## VIT_02s0025g03540 – Tubulin beta chain in Vitis vinifera

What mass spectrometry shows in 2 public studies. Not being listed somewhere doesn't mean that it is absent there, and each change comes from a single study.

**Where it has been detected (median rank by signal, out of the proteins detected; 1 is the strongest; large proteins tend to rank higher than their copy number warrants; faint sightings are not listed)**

leaf petiole  rank 930 of 3900 (1 study)
leaf petiole (Vitis vinifera with Grapevine red blotch virus)  rank 1200 of 4000 (1 study)
berry mesocarp  rank 730 of 1400 (1 study)
young leaf (Vitis vinifera with Grapevine red blotch virus)  rank 980 of 2400 (1 study)
young leaf  rank 1300 of 2400 (1 study)
leaf (Vitis vinifera with Grapevine red blotch virus)  rank 1800 of 3000 (1 study)
leaf  rank 1900 of 2900 (1 study)

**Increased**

berry mesocarp of Niagara Rosada grapevine | post-veraison vs pre-veraison | 2.8x (n=3)
berry mesocarp of Niagara Rosada grapevine | post-veraison vs veraison | 4.2x (n=3)